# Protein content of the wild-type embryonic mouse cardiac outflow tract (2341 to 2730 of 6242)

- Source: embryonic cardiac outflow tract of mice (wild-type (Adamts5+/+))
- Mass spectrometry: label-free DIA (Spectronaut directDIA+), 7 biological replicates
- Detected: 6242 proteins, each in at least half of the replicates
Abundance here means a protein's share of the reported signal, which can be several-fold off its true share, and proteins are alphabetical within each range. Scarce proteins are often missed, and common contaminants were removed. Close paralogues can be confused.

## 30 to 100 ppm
- Abcd3 (ATP-binding cassette sub-family D member 3)
- Ablim1 (Actin-binding LIM protein 1)
- Acaca (Acetyl-CoA carboxylase 1)
- Acp2 (Lysosomal acid phosphatase)
- Actr1b (Beta-centractin)
- Acyp1 (Acylphosphatase-1)
- Ado (2-aminoethanethiol dioxygenase)
- Adrm1 (Proteasomal ubiquitin receptor ADRM1)
- Afap1 (Actin filament-associated protein 1)
- Agpat1 (1-acyl-sn-glycerol-3-phosphate acyltransferase alpha)
- Ahctf1 (Protein ELYS)
- Aif1l (Allograft inflammatory factor 1-like)
- Akap8 (A-kinase anchor protein 8)
- Aldh9a1 (4-trimethylaminobutyraldehyde dehydrogenase)
- Alg2 (Alpha-1,3/1,6-mannosyltransferase ALG2)
- Alg5 (Dolichyl-phosphate beta-glucosyltransferase)
- Ambp (Protein AMBP)
- Anapc2 (Anaphase-promoting complex subunit 2)
- Ap1s1 (AP-1 complex subunit sigma-1A)
- Ap3d1 (AP-3 complex subunit delta-1)
- Apoh (Beta-2-glycoprotein 1)
- Aqp1 (Aquaporin-1)
- Arhgdib (Rho GDP-dissociation inhibitor 2)
- Arhgef1 (Rho guanine nucleotide exchange factor 1)
- Armc1 (Armadillo repeat-containing protein 1)
- Aspscr1 (Tether containing UBX domain for GLUT4)
- Atl2 (Atlastin-2)
- Atp6v0a2 (V-type proton ATPase 116 kDa subunit a 2)
- Atrx (Transcriptional regulator ATRX)
- Atxn2 (Ataxin-2)
- Bag5 (BAG family molecular chaperone regulator 5)
- Bak1 (Bcl-2 homologous antagonist/killer)
- Bccip (BRCA2 and CDKN1A-interacting protein)
- Bcl7c (B-cell CLL/lymphoma 7 protein family member C)
- Bicd2 (Protein bicaudal D homolog 2)
- Bles03 (UPF0696 protein C11orf68 homolog)
- Bphl (Serine hydrolase BPHL)
- Brd3 (Bromodomain-containing protein 3)
- Bysl (Bystin)
- C3 (Complement C3)
- Cacna2d2 (Voltage-dependent calcium channel subunit alpha-2/delta-2)
- Cars1 (Cysteine--tRNA ligase, cytoplasmic)
- Cbx1 (Chromobox protein homolog 1)
- Ccdc12 (Coiled-coil domain-containing protein 12)
- Ccdc167 (Coiled-coil domain-containing protein 167)
- Ccdc25 (Coiled-coil domain-containing protein 25)
- Ccdc47 (PAT complex subunit CCDC47)
- Cct6b (T-complex protein 1 subunit zeta-2)
- Cdh11 (Cadherin-11)
- Cdk11b (Cyclin-dependent kinase 11B)
- Cdk6 (Cyclin-dependent kinase 6)
- Cept1 (Choline/ethanolaminephosphotransferase 1)
- Cfap20 (Cilia- and flagella-associated protein 20)
- Cggbp1 (CGG triplet repeat-binding protein 1)
- Cherp (Calcium homeostasis endoplasmic reticulum protein)
- Chmp1a (Charged multivesicular body protein 1a)
- Chmp1b2 (Charged multivesicular body protein 1B2)
- Chmp3 (Charged multivesicular body protein 3)
- Ciao2a (Cytosolic iron-sulfur assembly component 2A)
- Cirbp (Cold-inducible RNA-binding protein)
- Cldnd1 (Claudin domain-containing protein 1)
- Cmas (N-acylneuraminate cytidylyltransferase)
- Cmtr1 (Cap-specific mRNA (nucleoside-2'-O-)-methyltransferase 1)
- Cnbp (CCHC-type zinc finger nucleic acid binding protein)
- Colec12 (Collectin-12)
- Commd7 (COMM domain-containing protein 7)
- Coro7 (Coronin-7)
- Cox6a1 (Cytochrome c oxidase subunit 6A1, mitochondrial)
- Cpped1 (Serine/threonine-protein phosphatase CPPED1)
- Cpq (Carboxypeptidase Q)
- Cpsf4 (Cleavage and polyadenylation specificity factor subunit 4)
- Cr1l (Complement component receptor 1-like protein)
- Crabp1 (Cellular retinoic acid-binding protein 1)
- Csnk2a2 (Casein kinase II subunit alpha')
- Ctsa (Lysosomal protective protein)
- Ctsl (Procathepsin L)
- Cul5 (Cullin-5)
- Dcaf7 (DDB1- and CUL4-associated factor 7)
- Dck (Deoxycytidine kinase)
- Dctn4 (Dynactin subunit 4)
- Degs1 (Sphingolipid delta(4)-desaturase DES1)
- Dennd2b (DENN domain-containing protein 2B)
- Derl1 (Derlin-1)
- Dguok (Deoxyguanosine kinase, mitochondrial)
- Dhcr24 (Delta(24)-sterol reductase)
- Dhx29 (ATP-dependent RNA helicase DHX29)
- Dlgap4 (Disks large-associated protein 4)
- Dnaaf5 (Dynein axonemal assembly factor 5)
- Dnajc11 (DnaJ homolog subfamily C member 11)
- Dnajc2 (DnaJ homolog subfamily C member 2)
- Dnajc8 (DnaJ homolog subfamily C member 8)
- Dpysl4 (Dihydropyrimidinase-related protein 4)
- Dynlt1 (Dynein light chain Tctex-type 1)
- Ece1 (Endothelin-converting enzyme 1)
- Efemp1 (EGF-containing fibulin-like extracellular matrix protein 1)
- Efl1 (Elongation factor-like GTPase 1)
- Egln1 (Egl nine homolog 1)
- Ehmt1 (Histone-lysine N-methyltransferase EHMT1)
- Emc4 (ER membrane protein complex subunit 4)
- Emc7 (Endoplasmic reticulum membrane protein complex subunit 7)
- Enpep (Glutamyl aminopeptidase)
- Ephx2 (Bifunctional epoxide hydrolase 2)
- Erap1 (Endoplasmic reticulum aminopeptidase 1)
- Erc1 (ELKS/Rab6-interacting/CAST family member 1)
- Exosc10 (Exosome complex component 10)
- Exosc6 (Exosome complex component MTR3)
- Fads1 (Acyl-CoA (8-3)-desaturase)
- Fbxo22 (F-box only protein 22)
- Fech (Ferrochelatase, mitochondrial)
- Fkbp5 (Peptidyl-prolyl cis-trans isomerase FKBP5)
- Fntb (Protein farnesyltransferase subunit beta)
- Frg1 (Protein FRG1)
- Fto (Alpha-ketoglutarate-dependent dioxygenase FTO)
- Fxr2 (RNA-binding protein FXR2)
- Fyco1 (FYVE and coiled-coil domain-containing protein 1)
- G6pdx (Glucose-6-phosphate 1-dehydrogenase X)
- Gadd45gip1 (Large ribosomal subunit protein mL64)
- Galnt1 (Polypeptide N-acetylgalactosaminyltransferase 1)
- Gamt (Guanidinoacetate N-methyltransferase)
- Gata4 (Transcription factor GATA-4)
- Gatad2a (Transcriptional repressor p66 alpha)
- Gba1 (Lysosomal acid glucosylceramidase)
- Gfpt1 (Glutamine--fructose-6-phosphate aminotransferase [isomerizing] 1)
- Gga2 (ADP-ribosylation factor-binding protein GGA2)
- Ghitm (Growth hormone-inducible transmembrane protein)
- Gltp (Glycolipid transfer protein)
- Gnaq (Guanine nucleotide-binding protein G(q) subunit alpha)
- Golga2 (Golgin subfamily A member 2)
- Golga5 (Golgin subfamily A member 5)
- Gpalpp1 (GPALPP motifs-containing protein 1)
- Gpc6 (Glypican-6)
- Gphn (Gephyrin)
- Gsk3a (Glycogen synthase kinase-3 alpha)
- Gss (Glutathione synthetase)
- Gstm2 (Glutathione S-transferase Mu 2)
- Gtf2a2 (Transcription initiation factor IIA subunit 2)
- Hacd3 (Very-long-chain (3R)-3-hydroxyacyl-CoA dehydratase 3)
- Hmbs (Porphobilinogen deaminase)
- Hmgcl (Hydroxymethylglutaryl-CoA lyase, mitochondrial)
- Hopx (Homeodomain-only protein)
- Hsdl2 (Hydroxysteroid dehydrogenase-like protein 2)
- Hspb3 (Heat shock protein beta-3)
- Icam2 (Intercellular adhesion molecule 2)
- IntS13 (Integrator complex subunit 13)
- Ipo11 (Importin-11)
- Iqgap2 (Ras GTPase-activating-like protein IQGAP2)
- Isca1 (Iron-sulfur cluster assembly 1 homolog, mitochondrial)
- Isca2 (Iron-sulfur cluster assembly 2 homolog, mitochondrial)
- Ist1 (IST1 homolog)
- Itih2 (Inter-alpha-trypsin inhibitor heavy chain H2)
- Itih5 (Inter-alpha-trypsin inhibitor heavy chain H5)
- Iws1 (Protein IWS1 homolog)
- Jagn1 (Protein jagunal homolog 1)
- Jmjd6 (Bifunctional arginine demethylase and lysyl-hydroxylase JMJD6)
- Kras (GTPase KRas)
- Krr1 (KRR1 small subunit processome component homolog)
- Krt18 (Keratin, type I cytoskeletal 18)
- Lama2 (Laminin subunit alpha-2)
- Lamtor1 (Ragulator complex protein LAMTOR1)
- Lamtor3 (Ragulator complex protein LAMTOR3)
- Lamtor5 (Ragulator complex protein LAMTOR5)
- Lcp1 (Plastin-2)
- Lemd2 (LEM domain-containing protein 2)
- Lima1 (LIM domain and actin-binding protein 1)
- Lmf2 (Lipase maturation factor 2)
- Lox (Protein-lysine 6-oxidase)
- Ltv1 (Protein LTV1 homolog)
- Luc7l (Putative RNA-binding protein Luc7-like 1)
- Lyar (Cell growth-regulating nucleolar protein)
- Lysmd4 (LysM and putative peptidoglycan-binding domain-containing protein 4)
- Lztfl1 (Leucine zipper transcription factor-like protein 1)
- Magt1 (Dolichyl-diphosphooligosaccharide--protein glycosyltransferase subunit MAGT1)
- Man2a1 (Alpha-mannosidase 2)
- Maob (Amine oxidase [flavin-containing] B)
- Map2k6 (Dual specificity mitogen-activated protein kinase kinase 6)
- Map4k4 (Mitogen-activated protein kinase kinase kinase kinase 4)
- Map4k5 (Mitogen-activated protein kinase kinase kinase kinase 5)
- Mapkapk2 (MAP kinase-activated protein kinase 2)
- Marchf5 (E3 ubiquitin-protein ligase MARCHF5)
- Mbd3 (Methyl-CpG-binding domain protein 3)
- Mccc2 (Methylcrotonoyl-CoA carboxylase beta chain, mitochondrial)
- Mcfd2 (Multiple coagulation factor deficiency protein 2 homolog)
- Mcrip1 (Mapk-regulated corepressor-interacting protein 1)
- Mdc1 (Mediator of DNA damage checkpoint protein 1)
- Mical2 ([F-actin]-monooxygenase MICAL2)
- Micos10 (MICOS complex subunit Mic10)
- Mipep (Mitochondrial intermediate peptidase)
- Mlip (Muscular LMNA-interacting protein)
- Mmp14 (Matrix metalloproteinase-14)
- Mon2 (Protein MON2 homolog)
- Mrpl13 (Large ribosomal subunit protein uL13m)
- Mrpl17 (Large ribosomal subunit protein bL17m)
- Mrpl19 (Large ribosomal subunit protein bL19m)
- Mrpl22 (Large ribosomal subunit protein uL22m)
- Mrpl24 (Large ribosomal subunit protein uL24m)
- Mrpl30 (Large ribosomal subunit protein uL30m)
- Mrpl40 (Large ribosomal subunit protein mL40)
- Mrpl44 (Large ribosomal subunit protein mL44)
- Mrpl54 (Large ribosomal subunit protein mL54)
- Mrpl58 (Large ribosomal subunit protein mL62)
- Mrps17 (Small ribosomal subunit protein uS17m)
- Mrps21 (Small ribosomal subunit protein bS21m)
- Mrps22 (Small ribosomal subunit protein mS22)
- Mrps23 (Small ribosomal subunit protein mS23)
- Mrps24 (Small ribosomal subunit protein uS3m)
- Mrps27 (Small ribosomal subunit protein mS27)
- Mrps28 (Small ribosomal subunit protein bS1m)
- Mrps34 (Small ribosomal subunit protein mS34)
- Mrps9 (Small ribosomal subunit protein uS9m)
- Mrto4 (mRNA turnover protein 4 homolog)
- Mta1 (Metastasis-associated protein MTA1)
- Mtfr1l (Mitochondrial fission regulator 1-like)
- Mtmr2 (Phosphatidylinositol-3,5-bisphosphate 3-phosphatase MTMR2)
- Mtx2 (Metaxin-2)
- Mylk (Myosin light chain kinase, smooth muscle)
- Myzap (Myocardial zonula adherens protein)
- Naa30 (N-alpha-acetyltransferase 30)
- Naa35 (N-alpha-acetyltransferase 35, NatC auxiliary subunit)
- Naxd (ATP-dependent (S)-NAD(P)H-hydrate dehydratase)
- Ncbp2 (Nuclear cap-binding protein subunit 2)
- Nck1 (SH2/SH3 adapter protein Nck1)
- Nck2 (Cytoplasmic protein NCK2)
- Ndufaf2 (NADH dehydrogenase [ubiquinone] 1 alpha subcomplex assembly factor 2)
- Nectin2 (Nectin-2)
- Nek7 (Serine/threonine-protein kinase Nek7)
- Nelfb (Negative elongation factor B)
- Nfia (Nuclear factor 1 A-type)
- Nipbl (Nipped-B-like protein)
- Nit1 (Deaminated glutathione amidase)
- Nln (Neurolysin, mitochondrial)
- Nop10 (H/ACA ribonucleoprotein complex subunit 3)
- Nop2 (28S rRNA (cytosine-C(5))-methyltransferase)
- Nova2 (RNA-binding protein Nova-2)
- Nploc4 (Nuclear protein localization protein 4 homolog)
- Npm3 (Nucleoplasmin-3)
- Nrbp1 (Nuclear receptor-binding protein)
- Nsun4 (5-cytosine rRNA methyltransferase NSUN4)
- Nudcd3 (NudC domain-containing protein 3)
- Nup35 (Nucleoporin NUP35)
- Nup62 (Nuclear pore glycoprotein p62)
- Osbpl9 (Oxysterol-binding protein-related protein 9)
- Ostf1 (Osteoclast-stimulating factor 1)
- Otud4 (OTU domain-containing protein 4)
- P3h3 (Prolyl 3-hydroxylase 3)
- Paf1 (RNA polymerase II-associated factor 1 homolog)
- Pawr (PRKC apoptosis WT1 regulator protein)
- Pbx1 (Pre-B-cell leukemia transcription factor 1)
- Pc (Pyruvate carboxylase, mitochondrial)
- Pcbp4 (Poly(rC)-binding protein 4)
- Pde6d (Retinal rod rhodopsin-sensitive cGMP 3',5'-cyclic phosphodiesterase subunit delta)
- Pelo (Protein pelota homolog)
- Pelp1 (Proline-, glutamic acid- and leucine-rich protein 1)
- Pepd (Xaa-Pro dipeptidase)
- Pex19 (Peroxisomal biogenesis factor 19)
- Phf2 (Lysine-specific demethylase PHF2)
- Phldb2 (Pleckstrin homology-like domain family B member 2)
- Pi4ka (Phosphatidylinositol 4-kinase alpha)
- Pigk (GPI-anchor transamidase)
- Pitpna (Phosphatidylinositol transfer protein alpha isoform)
- Plbd2 (Putative phospholipase B-like 2)
- Plpbp (Pyridoxal phosphate homeostasis protein)
- Poglut1 (Protein O-glucosyltransferase 1)
- Polr2c (DNA-directed RNA polymerase II subunit RPB3)
- Ppat (Amidophosphoribosyltransferase)
- Ppm1a (Protein phosphatase 1A)
- Ppm1b (Protein phosphatase 1B)
- Ppp1r12b (Protein phosphatase 1 regulatory subunit 12B)
- Ppp1r2 (Protein phosphatase inhibitor 2)
- Ppp2r5a (Serine/threonine-protein phosphatase 2A 56 kDa regulatory subunit alpha isoform)
- Ppp4r3a (Serine/threonine-protein phosphatase 4 regulatory subunit 3A)
- Prkaca (cAMP-dependent protein kinase catalytic subunit alpha)
- Prkar2a (cAMP-dependent protein kinase type II-alpha regulatory subunit)
- Prkcd (Protein kinase C delta type)
- Prkdc (DNA-dependent protein kinase catalytic subunit)
- Prkg1 (cGMP-dependent protein kinase 1)
- Prkra (Interferon-inducible double-stranded RNA-dependent protein kinase activator A)
- Prpsap2 (Phosphoribosyl pyrophosphate synthase-associated protein 2)
- Prrc2b (Protein PRRC2B)
- Prune1 (Exopolyphosphatase PRUNE1)
- Prxl2b (Prostamide/prostaglandin F synthase)
- Ptgr3 (Prostaglandin reductase-3)
- Ptk2 (Focal adhesion kinase 1)
- Ptpn1 (Tyrosine-protein phosphatase non-receptor type 1)
- Ptpn9 (Tyrosine-protein phosphatase non-receptor type 9)
- Ptrh2 (Peptidyl-tRNA hydrolase 2, mitochondrial)
- Pygl (Glycogen phosphorylase, liver form)
- Q8WUR0 (Protein C19orf12 homolog)
- Q91V76 (Ester hydrolase C11orf54 homolog)
- Rab4b (Ras-related protein Rab-4B)
- Rad23a (UV excision repair protein RAD23 homolog A)
- Rai14 (Ankycorbin)
- Ranbp9 (Ran-binding protein 9)
- Rbbp5 (Retinoblastoma-binding protein 5)
- Rbm22 (Pre-mRNA-splicing factor RBM22)
- Rbm5 (RNA-binding protein 5)
- Rbms2 (RNA-binding motif, single-stranded-interacting protein 2)
- Rbmx (RNA-binding motif protein, X chromosome)
- Rbpj (Recombining binding protein suppressor of hairless)
- Relch (RAB11-binding protein RELCH)
- Rmdn1 (Regulator of microtubule dynamics protein 1)
- Rnaseh2a (Ribonuclease H2 subunit A)
- Rnf114 (E3 ubiquitin-protein ligase RNF114)
- Rnf2 (E3 ubiquitin-protein ligase RING2)
- Rnf40 (E3 ubiquitin-protein ligase BRE1B)
- Rnmt (mRNA cap guanine-N(7) methyltransferase)
- Rock1 (Rho-associated protein kinase 1)
- Rock2 (Rho-associated protein kinase 2)
- Rpa3 (Replication protein A 14 kDa subunit)
- Rrs1 (Ribosome biogenesis regulatory protein homolog)
- Rtn1 (Reticulon-1)
- Rtn2 (Reticulon-2)
- Samhd1 (Deoxynucleoside triphosphate triphosphohydrolase SAMHD1)
- Scpep1 (Retinoid-inducible serine carboxypeptidase)
- Sdcbp (Syntenin-1)
- Sec16a (Protein transport protein Sec16A)
- Selenot (Thioredoxin reductase-like selenoprotein T)
- Sfxn1 (Sideroflexin-1)
- Sgcd (Delta-sarcoglycan)
- Sgpl1 (Sphingosine-1-phosphate lyase 1)
- Sh3glb2 (Endophilin-B2)
- Sh3pxd2b (SH3 and PX domain-containing protein 2B)
- Shmt1 (Serine hydroxymethyltransferase, cytosolic)
- Skic8 (Superkiller complex protein 8)
- Slc35b2 (Adenosine 3'-phospho 5'-phosphosulfate transporter 1)
- Slc38a4 (Sodium-coupled neutral amino acid transporter 4)
- Slc44a1 (Choline transporter-like protein 1)
- Smad2 (Mothers against decapentaplegic homolog 2)
- Smarcd3 (SWI/SNF-related matrix-associated actin-dependent regulator of chromatin subfamily D member 3)
- Smim7 (Small integral membrane protein 7)
- Smpd2 (Sphingomyelin phosphodiesterase 2)
- Sms (Spermine synthase)
- Sntb2 (Beta-2-syntrophin)
- Snx17 (Sorting nexin-17)
- Snx5 (Sorting nexin-5)
- Sorbs3 (Vinexin)
- Sort1 (Sortilin)
- Spart (Spartin)
- Spryd4 (SPRY domain-containing protein 4)
- Sptb (Spectrin beta chain, erythrocytic)
- Srek1 (Splicing regulatory glutamine/lysine-rich protein 1)
- Stab1 (Stabilin-1)
- Stag2 (Cohesin subunit SA-2)
- Strip1 (Striatin-interacting protein 1)
- Stx6 (Syntaxin-6)
- Supv3l1 (ATP-dependent RNA helicase SUPV3L1, mitochondrial)
- Swap70 (Switch-associated protein 70)
- Synj2bp (Synaptojanin-2-binding protein)
- Tbcd (Tubulin-specific chaperone D)
- Tcof1 (Treacle protein)
- Thoc2 (THO complex subunit 2)
- Timm10b (Mitochondrial import inner membrane translocase subunit Tim10 B)
- Timm8a1 (Mitochondrial import inner membrane translocase subunit Tim8 A)
- Tmem109 (Voltage-gated monoatomic cation channel TMEM109)
- Tmem126a (Transmembrane protein 126A)
- Tmem214 (Transmembrane protein 214)
- Tmod3 (Tropomodulin-3)
- Tomm5 (Mitochondrial import receptor subunit TOM5 homolog)
- Tor1aip1 (Torsin-1A-interacting protein 1)
- Trip13 (Pachytene checkpoint protein 2 homolog)
- Tsnax (Translin-associated protein X)
- Twf2 (Twinfilin-2)
- Txlnb (Beta-taxilin)
- Uap1 (UDP-N-acetylhexosamine pyrophosphorylase)
- Ube2r2 (Ubiquitin-conjugating enzyme E2 R2)
- Ube4b (Ubiquitin conjugation factor E4 B)
- Uqcc1 (Ubiquinol-cytochrome c reductase complex assembly factor 1)
- Usp10 (Ubiquitin carboxyl-terminal hydrolase 10)
- Vamp3 (Vesicle-associated membrane protein 3)
- Vcam1 (Vascular cell adhesion protein 1)
- Vcpip1 (Deubiquitinating protein VCPIP1)
- Vmp1 (Vacuole membrane protein 1)
- Vps45 (Vacuolar protein sorting-associated protein 45)
- Vps4a (Vacuolar protein sorting-associated protein 4A)
- Vps4b (Vacuolar protein sorting-associated protein 4B)
- Vrk1 (Serine/threonine-protein kinase VRK1)
- Wasf2 (Actin-binding protein WASF2)
- Wasl (Actin nucleation-promoting factor WASL)
- Wdr12 (Ribosome biogenesis protein WDR12)
- Wdr43 (WD repeat-containing protein 43)
- Wnk1 (Serine/threonine-protein kinase WNK1)
- Xab2 (Pre-mRNA-splicing factor SYF1)
- Xrn1 (5'-3' exoribonuclease 1)
- Yars2 (Tyrosine--tRNA ligase, mitochondrial)
- Ythdf3 (YTH domain-containing family protein 3)
- Zbtb8os (Protein archease)
- Zc3hav1l (Zinc finger CCCH-type antiviral protein 1-like)
- Zcchc3 (Zinc finger CCHC domain-containing protein 3)
- Zcchc8 (Zinc finger CCHC domain-containing protein 8)
- Zmpste24 (CAAX prenyl protease 1 homolog)
- Znf638 (Zinc finger protein 638)